Rattus norvegicus Zyx – Zyxin

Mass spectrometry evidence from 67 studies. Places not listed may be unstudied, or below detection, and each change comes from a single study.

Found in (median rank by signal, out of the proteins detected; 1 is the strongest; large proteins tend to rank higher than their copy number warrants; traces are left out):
- Sertoli cells [no. 26 of 4400 (1 study)]
- submandibular gland [no. 160 of 4700 (1 study)]
- lung [no. 300 of 7600 (2 studies, 250 to 360)]
- cardiac fibroblasts [no. 180 of 2800 (1 study)]
- cardiomyocytes [no. 280 of 4000 (3 studies, 220 to 590)]
- bone marrow mesenchymal stromal cells [no. 390 of 7300 (1 study)]
- astrocytes [no. 380 of 3700 (1 study)]
- primitive heart tube [no. 570 of 7100 (1 study)]
- NR8383 cells [no. 550 of 6000 (1 study)]
- blood [no. 310 of 1400 (1 study)]
- heart primordium [no. 790 of 7200 (1 study)]
- left atrium [no. 740 of 5600 (1 study)]
- right atrium [no. 790 of 5700 (1 study)]
- thymus [no. 660 of 3800 (1 study)]
- colon [no. 520 of 1800 (1 study)]
- glomerulus [no. 1200 of 6200 (1 study)]
- cardiomyocyte-neuron co-culture [no. 780 of 2500 (1 study)]
- right ventricle [no. 1200 of 5300 (1 study)]
- left ventricle [no. 1200 of 5400 (1 study)]
- heart [no. 1100 of 4300 (8 studies, middle half 790 to 1400)]
- liver microtissues [no. 530 of 880 (1 study)]
- trigeminal ganglion [no. 1300 of 4800 (1 study)]
- atrial cardiomyocytes [no. 1200 of 4400 (1 study)]
- spermatocytes [no. 1200 of 4300 (1 study)]
- testis [no. 1200 of 4400 (2 studies, 1000 to 1500)]
- plantaris muscle [no. 640 of 1100 (1 study)]
- cerebellum molecular layer [no. 1600 of 5100 (1 study)]
- skeletal muscle [no. 1300 of 3400 (1 study)]
- RCS cells [no. 1300 of 3400 (1 study)]
- cerebellar white matter [no. 1700 of 4900 (1 study)]
- spermatids [no. 1600 of 4200 (1 study)]
- visual cortex [no. 1100 of 1900 (1 study)]
- kidney tubules [no. 2000 of 5900 (1 study)]
- prostate [no. 1700 of 3900 (1 study)]
- neurointermediate lobe of pituitary [no. 2300 of 7400 (2 studies, 1700 to 2900)]
- heart left ventricle [no. 1600 of 3300 (4 studies, 520 to 2100)]
- kidney [no. 2200 of 6200 (2 studies, 1500 to 2900)]
- hippocampus [no. 2000 of 4800 (7 studies, 1800 to 3700)]
- spinal cord [no. 2500 of 6700 (2 studies, 2400 to 2700)]
- ovary [no. 1600 of 2400 (1 study)]
- liver [no. 2300 of 4100 (5 studies, 930 to 2400)]
- frontal cortex [no. 2900 of 5800 (2 studies, 2800 to 2900)]
- brain [no. 2500 of 3900 (1 study)]
- PC12 cells [no. 2500 of 3700 (2 studies, 2400 to 2600)]
- cortical neurons [no. 2800 of 4700 (1 study)]
- INS-1E cells [no. 6900 of 10000 (1 study)]

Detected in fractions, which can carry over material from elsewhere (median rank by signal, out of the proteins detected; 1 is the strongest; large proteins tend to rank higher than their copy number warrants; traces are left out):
- L6 myoblasts, membranes [no. 1300 of 6200 (1 study)]

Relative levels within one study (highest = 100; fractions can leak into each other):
- lung 100, testis 22, skeletal muscle 15, kidney 15

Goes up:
- Tbx18 transduction vs GFP transduction — neonatal rat ventricular myocytes in culture — 1.6-fold (n=5)

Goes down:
- 7-day myotubes vs undifferentiated myoblasts — membrane-enriched fraction of rat L6 myoblast cell line differentiated into myotubes — 1.5-fold (n=3)
- 3D spheroid culture vs 2D monolayer culture — primary cells from DMBA-induced mammary tumours of female Wistar rats, expanded in culture — 1.6-fold (n=5)

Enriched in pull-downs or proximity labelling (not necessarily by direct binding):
- Cypher-BioID2 pull-down vs BioID2 alone — streptavidin pull-downs of biotinylated proteins from neonatal rat ventricular cardiomyocytes expressing BioID2 — 3.6-fold (n=3)

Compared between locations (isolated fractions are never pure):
- cytoplasm vs total lysate — Rattus norvegicus INS-1E cells — 2.7-fold higher (n=3)
- left atrium vs left ventricle — heart tissue of rats — 1.8-fold higher (n=3)
- lung vs kidney — Rattus norvegicus — 6.3-fold higher (n=4)
- right atrium vs right ventricle — heart tissue of rats — 1.6-fold higher (n=3)
- testis vs kidney — Rattus norvegicus — 1.5-fold higher (n=4)
- testis vs liver — Rattus norvegicus — 2.3-fold higher (n=3)

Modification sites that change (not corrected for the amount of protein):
- S170 phosphorylation (D4A7U1): myocardial hypertrophy and fibrosis model vs control — rat cardiac cells in an in vitro model of myocardial hypertrophy and fibrosis — 2.2-fold lower (n=3)
- S284 phosphorylation (D4A7U1): aripiprazole vs untreated — differentiated rat L6 myotubes — 2-fold higher (n=4)
- S300 phosphorylation (D4A7U1): DNP vs untreated — differentiated rat L6 myotubes — 2.3-fold lower (n=4)
- S336 phosphorylation (D4A7U1): hyperosmotic stress vs untreated — differentiated rat L6 myotubes — 1.8-fold higher (n=3)